**EHI_105210 (F-BAR domain-containing protein) in Entamoeba histolytica [C4M126]**

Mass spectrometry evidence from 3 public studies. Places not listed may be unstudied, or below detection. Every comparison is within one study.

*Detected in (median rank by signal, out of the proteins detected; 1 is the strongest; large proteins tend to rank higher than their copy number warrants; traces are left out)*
- cultured cells: #23 of 1800 (1 study)
- 3D intestinal model (Homo sapiens with Entamoeba histolytica): #230 of 1200 (1 study)

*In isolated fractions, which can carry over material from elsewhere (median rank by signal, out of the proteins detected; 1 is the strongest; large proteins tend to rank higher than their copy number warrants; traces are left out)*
- cultured cells, nucleus: #56 of 730 (1 study)

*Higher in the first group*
- Entamoeba histolytica infection vs uninfected [3D intestinal tissue model of human colon]: quantified only in infected (n=3)